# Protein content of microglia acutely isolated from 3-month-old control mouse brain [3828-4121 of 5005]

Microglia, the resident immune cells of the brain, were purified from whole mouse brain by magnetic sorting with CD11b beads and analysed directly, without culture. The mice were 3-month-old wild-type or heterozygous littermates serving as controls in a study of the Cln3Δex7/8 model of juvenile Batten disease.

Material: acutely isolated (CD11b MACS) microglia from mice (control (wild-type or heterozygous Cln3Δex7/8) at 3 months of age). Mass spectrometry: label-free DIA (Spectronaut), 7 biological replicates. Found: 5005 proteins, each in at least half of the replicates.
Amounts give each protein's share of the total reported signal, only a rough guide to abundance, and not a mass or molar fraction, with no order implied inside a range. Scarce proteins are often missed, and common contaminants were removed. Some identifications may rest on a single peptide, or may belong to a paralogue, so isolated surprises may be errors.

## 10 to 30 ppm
Mth938 domain-containing protein (Aamdc) [Q8R0P4]; Alanyl-tRNA editing protein Aarsd1 (Aarsd1) [Q3THG9]; ATP-binding cassette sub-family F member 3 (Abcf3) [Q8K268]; Abl interactor 2 (Abi2) [P62484]; Acyl-CoA-binding domain-containing protein 6 (Acbd6) [Q9D061]; Disintegrin and metalloproteinase domain-containing protein 17 (Adam17) [Q9Z0F8]; tRNA-specific adenosine deaminase 2 (Adat2) [Q6P6J0]; Adhesion G-protein coupled receptor G1 (Adgrg1) [Q8K209]; Axin interactor, dorsalization-associated protein (Aida) [Q8C4Q6]; A-kinase anchor protein 10, mitochondrial (Akap10) [O88845]; Aldehyde dehydrogenase 1A1 (Aldh1a1) [P24549]; AP-5 complex subunit zeta-1 (Ap5z1) [Q3U829]; Aquaporin-4 (Aqp4) [P55088]; Rho guanine nucleotide exchange factor 40 (Arhgef40) [Q3UPH7]; ADP-ribosylation factor-like protein 10 (Arl10) [Q9QXJ4].
Renin receptor (Atp6ap2) [Q9CYN9]; Probable phospholipid-transporting ATPase IIB (Atp9b) [P98195]; Ataxin-2 (Atxn2) [O70305]; BAR/IMD domain-containing adapter protein 2 (Baiap2) [Q8BKX1]; BRCA2 and CDKN1A-interacting protein (Bccip) [Q9CWI3]; 2-oxoisovalerate dehydrogenase subunit alpha, mitochondrial (Bckdha) [P50136]; 2-oxoisovalerate dehydrogenase subunit beta, mitochondrial (Bckdhb) [Q6P3A8]; B-cell lymphoma/leukemia 10 (Bcl10) [Q9Z0H7]; BCL2/adenovirus E1B 19 kDa protein-interacting protein 2 (Bnip2) [O54940]; BLOC-1-related complex subunit 7 (Borcs7) [Q9CRC6]; BSD domain-containing protein 1 (Bsdc1) [Q80Y55]; Calcium-dependent secretion activator 1 (Cadps) [Q80TJ1]; Calcium-binding and coiled-coil domain-containing protein 1 (Calcoco1) [Q8CGU1]; Calmodulin-regulated spectrin-associated protein 2 (Camsap2) [Q8C1B1]; Cullin-associated NEDD8-dissociated protein 2 (Cand2) [Q6ZQ73].
F-actin-uncapping protein LRRC16A (Carmil1) [Q6EDY6]; Coiled-coil domain-containing protein 127 (Ccdc127) [Q3TC33]; Coiled-coil domain-containing protein 43 (Ccdc43) [Q9CR29]; CD151 antigen (Cd151) [O35566]; OX-2 membrane glycoprotein (Cd200) [O54901]; CMRF35-like molecule 8 (Cd300a) [Q6SJQ0]; H-2 class II histocompatibility antigen gamma chain (Cd74) [P04441]; Cdc42 effector protein 4 (Cdc42ep4) [Q9JM96]; Cyclin-dependent kinase 4 (Cdk4) [P30285]; Cyclin-dependent kinase 4 inhibitor C (Cdkn2c) [Q60772]; Rab proteins geranylgeranyltransferase component A 1 (Chm) [Q9QXG2]; Calcineurin B homologous protein 1 (Chp1) [P61022]; Cytosolic iron-sulfur assembly component 2A (Ciao2a) [Q9DCL2]; H(+)/Cl(-) exchange transporter 7 (Clcn7) [O70496]; Cytochrome c oxidase assembly factor 4 homolog, mitochondrial (COA4) [Q8BT51].
Cytoplasmic tRNA 2-thiolation protein 2 (Ctu2) [Q3U308]; CUE domain-containing protein 2 (Cuedc2) [Q9CXX9]; Cysteine and histidine-rich protein 1 (Cyhr1) [Q9QXA1]; Sterol 26-hydroxylase, mitochondrial (Cyp27a1) [Q9DBG1]; Disheveled-associated activator of morphogenesis 1 (Daam1) [Q8BPM0]; Dual adapter for phosphotyrosine and 3-phosphotyrosine and 3-phosphoinositide (Dapp1) [Q9QXT1]; DCN1-like protein 2 (Dcun1d2) [Q8BZJ7]; ATP-dependent DNA helicase DDX31 (Ddx31) [Q6NZQ2]; Dihydrofolate reductase (Dhfr) [P00375]; DnaJ homolog subfamily B member 6 (Dnajb6) [O54946]; Enhancer of mRNA-decapping protein 3 (Edc3) [Q8K2D3]; Polycomb protein EED (Eed) [Q921E6]; Eukaryotic translation initiation factor 1b (Eif1b) [Q9CXU9]; Translation initiation factor eIF2B subunit beta (Eif2b2) [Q99LD9]; Zinc phosphodiesterase ELAC protein 2 (Elac2) [Q80Y81].
Elongator complex protein 2 (Elp2) [Q91WG4]; Epsin-2 (Epn2) [Q8CHU3]; ERO1-like protein alpha (Ero1a) [Q8R180]; Exostosin-like 3 (Extl3) [Q9WVL6]; Fermitin family homolog 2 (Fermt2) [Q8CIB5]; Formin-binding protein 4 (Fnbp4) [Q6ZQ03]; N-acetylgalactosaminyltransferase 7 (Galnt7) [Q80VA0]; Neuromodulin (Gap43) [P06837]; Intron Large complex component GCFC2 (Gcfc2) [Q8BKT3]; Elongation factor G, mitochondrial (Gfm1) [Q8K0D5]; Vitamin K-dependent gamma-carboxylase (Ggcx) [Q9QYC7]; Glucocorticoid modulatory element-binding protein 1 (Gmeb1) [Q9JL60]; Guanine nucleotide-binding protein-like 3 (Gnl3) [Q8CI11]; Golgin subfamily A member 3 (Golga3) [P55937]; Golgin subfamily A member 4 (Golga4) [Q91VW5].
Golgin subfamily A member 7 (Golga7) [Q91W53]; Golgi-associated PDZ and coiled-coil motif-containing protein (Gopc) [Q8BH60]; G-protein coupled receptor 84 (Gpr84) [Q8CIM5]; General transcription factor 3C polypeptide 2 (Gtf3c2) [Q8BL74]; Glycogen [starch] synthase, muscle (Gys1) [Q9Z1E4]; H-2 class II histocompatibility antigen, A beta chain (H2-Ab1) [P14483]; Hemoglobin subunit epsilon-Y2 (Hbb-y) [P02104]; Histone deacetylase 3 (Hdac3) [O88895]; Huntingtin-interacting protein 1 (Hip1) [Q8VD75]; Heat shock 70 kDa protein 14 (Hspa14) [Q99M31]; Interferon-induced protein with tetratricopeptide repeats 3 (Ifit3) [Q64345]; Interferon-induced transmembrane protein 3 (Ifitm3) [Q9CQW9]; Immunoglobulin superfamily member 6 (Igsf6) [P0C6B7]; Inositol polyphosphate-4-phosphatase type I A (Inpp4a) [Q9EPW0]; Type II inositol 3,4-bisphosphate 4-phosphatase (Inpp4b) [Q6P1Y8].
Integrator complex subunit 1 (Ints1) [Q6P4S8]; Integrator complex subunit 10 (Ints10) [Q8K2A7]; Integrator complex subunit 2 (Ints2) [Q80UK8]; IQ motif and SEC7 domain-containing protein 1 (Iqsec1) [Q8R0S2]; IQ motif and SEC7 domain-containing protein 2 (Iqsec2) [Q5DU25]; Iron-sulfur cluster assembly 1 homolog, mitochondrial (Isca1) [Q9D924]; Intersectin-1 (Itsn1) [Q9Z0R4]; Importin subunit alpha-1 (Kpna2) [P52293]; Laminin subunit gamma-1 (Lamc1) [P02468]; Phospholysine phosphohistidine inorganic pyrophosphate phosphatase (Lhpp) [Q9D7I5]; LIM domain and actin-binding protein 1 (Lima1) [Q9ERG0]; Lysophospholipase-like protein 1 (Lyplal1) [Q3UFF7]; E3 ubiquitin-protein transferase MAEA (Maea) [Q4VC33]; Transcription factor MafG (Mafg) [O54790]; Protein MAL2 (Mal2) [Q8BI08].
Alpha-mannosidase 2x (Man2a2) [Q8BRK9]; Microtubule-associated protein 1A (Map1a) [Q9QYR6]; Mitogen-activated protein kinase kinase kinase 3 (Map3k3) [Q61084]; Serine/threonine-protein kinase MARK2 (Mark2) [Q05512]; MAU2 chromatid cohesion factor homolog (Mau2) [Q9D2X5]; Mini-chromosome maintenance complex-binding protein (Mcmbp) [Q8R3C0]; Mediator of RNA polymerase II transcription subunit 22 (Med22) [Q62276]; Microfibrillar-associated protein 1 (Mfap1) [Q9CQU1]; Alpha-1,3-mannosyl-glycoprotein 4-beta-N-acetylglucosaminyltransferase A (Mgat4a) [Q812G0]; Methylated-DNA--protein-cysteine methyltransferase (Mgmt) [P26187]; Ubiquitin carboxyl-terminal hydrolase MINDY-1 (Mindy1) [Q76LS9]; Mitochondrial intermediate peptidase (Mipep) [A6H611]; Large ribosomal subunit protein uL16m (Mrpl16) [Q99N93]; Large ribosomal subunit protein bL19m (Mrpl19) [Q9D338]; Large ribosomal subunit protein uL4m (Mrpl4) [Q9DCU6].
Large ribosomal subunit protein mL46 (Mrpl46) [Q9EQI8]; Small ribosomal subunit protein mS22 (Mrps22) [Q9CXW2]; Small ribosomal subunit protein mS23 (Mrps23) [Q8VE22]; Translation initiation factor IF-2, mitochondrial (Mtif2) [Q91YJ5]; Multivesicular body subunit 12A (Mvb12a) [Q78HU3]; Diphosphomevalonate decarboxylase (Mvd) [Q99JF5]; Myoferlin (Myof) [Q69ZN7]; N-alpha-acetyltransferase 30 (Naa30) [Q8CES0]; Nuclear receptor corepressor 1 (Ncor1) [Q60974]; Nuclear receptor corepressor 2 (Ncor2) [Q9WU42]; Neurofibromin (Nf1) [Q04690]; U3 small nucleolar RNA-associated protein NOL7 (Nol7) [Q9D7Z3]; NAD(P)H dehydrogenase [quinone] 1 (Nqo1) [Q64669]; 7-methylguanosine phosphate-specific 5'-nucleotidase (Nt5c3b) [Q3UFY7]; Iron-sulfur cluster transfer protein NUBPL (Nubpl) [Q9CWD8].
NudC domain-containing protein 1 (Nudcd1) [Q6PIP5]; FMR1-interacting protein NUFIP2 (Nufip2) [Q5F2E7]; OCIA domain-containing protein 2 (Ociad2) [Q9D8W7]; P2Y purinoceptor 6 (P2ry6) [Q9ERK9]; PCI domain-containing protein 2 (Pcid2) [Q8BFV2]; Myomegalin (Pde4dip) [Q80YT7]; [Pyruvate dehydrogenase (acetyl-transferring)] kinase isozyme 2, mitochondrial (Pdk2) [Q9JK42]; ATP-dependent 6-phosphofructokinase, platelet type (Pfkp) [Q9WUA3]; Phosphatidylinositol 4-kinase type 2-alpha (Pi4k2a) [Q2TBE6]; Pleckstrin homology domain-containing family O member 2 (Plekho2) [Q8K124]; Serine/threonine-protein phosphatase 2A 65 kDa regulatory subunit A beta isoform (Ppp2r1b) [Q7TNP2]; Serine/threonine-protein phosphatase 2A 55 kDa regulatory subunit B delta isoform (Ppp2r2d) [Q925E7]; cAMP-dependent protein kinase type II-beta regulatory subunit (Prkar2b) [P31324]; Vitamin K-dependent protein S (Pros1) [Q08761]; Pre-mRNA-processing factor 39 (Prpf39) [Q8K2Z2].
Proline-rich transmembrane protein 2 (Prrt2) [E9PUL5]; Exopolyphosphatase PRUNE1 (Prune1) [Q8BIW1]; Protein prune homolog 2 (Prune2) [Q52KR3]; Prostaglandin E synthase 2 (Ptges2) [Q8BWM0]; Receptor-type tyrosine-protein phosphatase O (Ptpro) [E9Q612]; Uncharacterized protein KIAA0930 homolog (Q3UE31); UPF0235 protein C15orf40 homolog (Q9CRC3); Ras-related protein Rab-24 (Rab24) [P35290]; Rab5 GDP/GTP exchange factor (Rabgef1) [Q9JM13]; Ras association domain-containing protein 5 (Rassf5) [Q5EBH1]; Reticulocalbin-1 (Rcn1) [Q05186]; RalBP1-associated Eps domain-containing protein 1 (Reps1) [O54916]; Replication factor C subunit 5 (Rfc5) [Q9D0F6]; Riboflavin kinase (Rfk) [Q8CFV9]; Regulator of G-protein signaling 19 (Rgs19) [Q9CX84].
Chaperone Ric-8A (Ric8a) [Q3TIR3]; Ribosomal oxygenase 1 (Riox1) [Q9JJF3]; Regulator of MON1-CCZ1 complex (Rmc1) [Q8VC42]; Ribonuclease H2 subunit B (Rnaseh2b) [Q80ZV0]; RNA-binding protein Ro60 (RO60) [O08848]; Protein rogdi homolog (Rogdi) [Q3TDK6]; Ribulose-phosphate 3-epimerase (Rpe) [Q8VEE0]; Large ribosomal subunit protein uL30-like 1 (Rpl7l1) [Q9D8M4]; NAD(P)H oxidoreductase RTN4IP1, mitochondrial (Rtn4ip1) [Q924D0]; RUS family member 1 (Rusf1) [Q91W34]; Protein S100-A10 (S100a10) [P08207]; Sphingosine 1-phosphate receptor 1 (S1pr1) [O08530]; Sec1 family domain-containing protein 2 (Scfd2) [Q8BTY8]; Histone-lysine N-methyltransferase SETD7 (Setd7) [Q8VHL1]; Sideroflexin-2 (Sfxn2) [Q925N2].
Leucine-rich repeat protein SHOC-2 (Shoc2) [O88520]; Mitochondrial nicotinamide adenine dinucleotide transporter SLC25A51 (Slc25a51) [Q5HZI9]; Proton-coupled zinc antiporter SLC30A9, mitochondrial (Slc30a9) [Q5IRJ6]; High affinity copper uptake protein 1 (Slc31a1) [Q8K211]; Acetyl-coenzyme A transporter 1 (Slc33a1) [Q99J27]; Electrogenic sodium bicarbonate cotransporter 1 (Slc4a4) [O88343]; Sodium- and chloride-dependent taurine transporter (Slc6a6) [O35316]; Sodium/hydrogen exchanger 1 (Slc9a1) [Q61165]; Mothers against decapentaplegic homolog 4 (Smad4) [P97471]; Gamma-synuclein (Sncg) [Q9Z0F7]; Sorting nexin-14 (Snx14) [Q8BHY8]; Sorbin and SH3 domain-containing protein 1 (Sorbs1) [Q62417]; Transcription factor Sp3 (Sp3) [O70494]; Mitochondrial inner membrane m-AAA protease component paraplegin (Spg7) [Q3ULF4]; Testican-2 (Spock2) [Q9ER58].
Serine palmitoyltransferase 1 (Sptlc1) [O35704]; Serine/threonine-protein kinase 26 (Stk26) [Q99JT2]; Striatin-4 (Strn4) [P58404]; E3 ubiquitin-protein ligase CHIP (Stub1) [Q9WUD1]; ATP-dependent RNA helicase SUPV3L1, mitochondrial (Supv3l1) [Q80YD1]; Surfeit locus protein 6 (Surf6) [P70279]; Transcription initiation factor TFIID subunit 5 (Taf5) [Q8C092]; Transmembrane anterior posterior transformation protein 1 (Tapt1) [Q4VBD2]; TBC1 domain family member 10A (Tbc1d10a) [P58802]; TBC1 domain family member 24 (Tbc1d24) [Q3UUG6]; Tubulin-specific chaperone cofactor E-like protein (Tbcel) [Q8C5W3]; Trans-Golgi network integral membrane protein 1 (Tgoln1/Tgoln2) [Q62313]; T-cell-specific guanine nucleotide triphosphate-binding protein 2 (Tgtp2/Tgtp1) [Q3T9E4]; Mitochondrial import inner membrane translocase subunit Tim29 (Timm29) [Q8BGX2]; Transmembrane protein 106B (Tmem106b) [Q80X71].
Transmembrane protein 120A (Tmem120a) [Q8C1E7]; Transmembrane protein 168 (Tmem168) [Q91VX9]; 182 kDa tankyrase-1-binding protein (Tnks1bp1) [P58871]; Mitochondrial import receptor subunit TOM5 homolog (Tomm5) [B1AXP6]; TP53-regulated inhibitor of apoptosis 1 (Triap1) [Q9D8Z2]; Speckle targeted PIP5K1A-regulated poly(A) polymerase (Tut1) [Q8R3F9]; Thioredoxin reductase 2, mitochondrial (Txnrd2) [Q9JLT4]; Ubiquitin-associated protein 2 (Ubap2) [Q91VX2]; Ubiquitin-conjugating enzyme E2 G1 (Ube2g1) [P62254]; Ubiquitin-protein ligase E3C (Ube3c) [Q80U95]; Ubiquitin-like protein 4A (Ubl4a) [P21126]; Ubiquilin-4 (Ubqln4) [Q99NB8]; E3 ubiquitin-protein ligase UBR2 (Ubr2) [Q6WKZ8]; Ubiquinol-cytochrome c reductase complex assembly factor 1 (Uqcc1) [Q9CWU6]; Ubiquitin carboxyl-terminal hydrolase 48 (Usp48) [Q3V0C5].
UV radiation resistance-associated protein (Uvrag) [Q8K245]; Vesicle-associated membrane protein 1 (Vamp1) [Q62442]; Vacuole membrane protein 1 (Vmp1) [Q99KU0]; Syndetin (Vps50) [Q8CI71]; Actin nucleation-promoting factor WASL (Wasl) [Q91YD9]; WD repeat-containing protein 41 (Wdr41) [Q3UDP0]; Methylosome protein WDR77 (Wdr77) [Q99J09]; 5'-3' exoribonuclease 1 (Xrn1) [P97789]; Protein yippee-like 5 (Ypel5) [P62700]; Zinc finger FYVE domain-containing protein 26 (Zfyve26) [Q5DU37]; Zinc finger matrin-type protein 2 (Zmat2) [Q9CPW7]; Zinc finger protein ZPR1 (Zpr1) [Q62384].

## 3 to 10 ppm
A-kinase anchor protein 9 (Akap9) [Q70FJ1]; Anaphase-promoting complex subunit 5 (Anapc5) [Q8BTZ4]; AP-4 complex subunit mu-1 (Ap4m1) [Q9JKC7]; Copper-transporting ATPase 1 (Atp7a) [Q64430]; Caspase-7 (Casp7) [P97864]; Pre-mRNA-processing factor 17 (Cdc40) [Q9DC48]; Clusterin (Clu) [Q06890]; Clustered mitochondria protein homolog (Cluh) [Q5SW19].
CCR4-NOT transcription complex subunit 7 (Cnot7) [Q60809]; Conserved oligomeric Golgi complex subunit 3 (Cog3) [Q8CI04]; Catenin alpha-1 (Ctnna1) [P26231]; Lariat debranching enzyme (Dbr1) [Q923B1]; ATP-dependent RNA helicase DHX58 (Dhx58) [Q99J87]; DnaJ homolog subfamily A member 3, mitochondrial (Dnaja3) [Q99M87]; Ethanolamine kinase 1 (Etnk1) [Q9D4V0]; Flotillin-2 (Flot2) [Q60634].
Guided entry of tail-anchored proteins factor 1 (Get1) [Q8K0D7]; Gamma-glutamylcyclotransferase (Ggct) [Q9D7X8]; Beta-galactosidase-1-like protein (Glb1l) [Q8VC60]; Heparan sulfate 2-O-sulfotransferase 1 (Hs2st1) [Q8R3H7]; Potassium voltage-gated channel subfamily A member 2 (Kcna2) [P63141]; Kynurenine--oxoglutarate transaminase 1 (Kyat1) [Q8BTY1]; LanC-like protein 2 (Lancl2) [Q9JJK2]; m-AAA protease-interacting protein 1, mitochondrial (Maip1) [Q8BHE8].
Mortality factor 4-like protein 1 (Morf4l1) [P60762]; Large ribosomal subunit protein uL10m (Mrpl10) [Q3TBW2]; Large ribosomal subunit protein uL13m (Mrpl13) [Q9D1P0]; Phosphatidylinositol-3,5-bisphosphate 3-phosphatase MTMR3 (Mtmr3) [Q8K296]; Neurobeachin (Nbea) [Q9EPN1]; NADH dehydrogenase [ubiquinone] 1 alpha subcomplex assembly factor 4 (Ndufaf4) [Q9D1H6]; Protein N-terminal glutamine amidohydrolase (Ntaq1) [Q80WB5]; GPI inositol-deacylase (Pgap1) [Q3UUQ7].
Uncharacterized protein CXorf38 homolog (Q8C5K5); Uncharacterized protein KIAA1143 homolog (Q8K039); UPF0449 protein C19orf25 homolog (Q9D7E4); Geranylgeranyl transferase type-2 subunit beta (Rabggtb) [P53612]; Receptor expression-enhancing protein 3 (Reep3) [Q99KK1]; Ras and Rab interactor 2 (Rin2) [Q9D684]; mRNA-capping enzyme (Rngtt) [O55236]; Histone deacetylase complex subunit SAP30L (Sap30l) [Q5SQF8].
Protein transport protein Sec24A (Sec24a) [Q3U2P1]; Septin-5 (Septin5) [Q9Z2Q6]; Serine incorporator 1 (Serinc1) [Q9QZI8]; SWI/SNF complex subunit SMARCC1 (Smarcc1) [P97496]; Sorting nexin-30 (Snx30) [Q8CE50]; Transcription elongation factor SPT6 (Supt6h) [Q62383]; Small vasohibin-binding protein (Svbp) [Q99LQ4]; Tubulin-specific chaperone E (Tbce) [Q8CIV8].
Transmembrane protein 87A (Tmem87a) [Q8BXN9]; Thiamine pyrophosphokinase 1 (Tpk1) [Q9R0M5]; Thiopurine S-methyltransferase (Tpmt) [O55060]; Tetratricopeptide repeat protein 33 (Ttc33) [Q9D6K7]; Thioredoxin, mitochondrial (Txn2) [P97493]; Zinc finger CCCH domain-containing protein 14 (Zc3h14) [Q8BJ05]; AN1-type zinc finger protein 2B (Zfand2b) [Q91X58]; Zinc finger protein 652 (Znf652) [Q5DU09].
NFX1-type zinc finger-containing protein 1 (Znfx1) [Q8R151].